# APY2 (Probable apyrase 2) in Oryza sativa [Q6Z4P2]

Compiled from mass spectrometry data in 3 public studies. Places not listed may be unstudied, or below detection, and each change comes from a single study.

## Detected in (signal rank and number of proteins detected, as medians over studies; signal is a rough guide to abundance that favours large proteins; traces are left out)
- seed | no. 1200 of 6000 (1 study)
- leaf | no. 1600 of 5400 (2 studies, 1400 to 1700)
- leaf (Oryza sativa with Magnaporthe oryzae) | no. 1600 of 2300 (1 study)
- shoot | no. 2300 of 4300 (1 study)
- shoot (Oryza sativa with Rhizoctonia solani) | no. 2600 of 4300 (1 study)

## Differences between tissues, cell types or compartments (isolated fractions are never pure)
- Oryza sativa; seed vs leaf: 1.6x higher (n=3)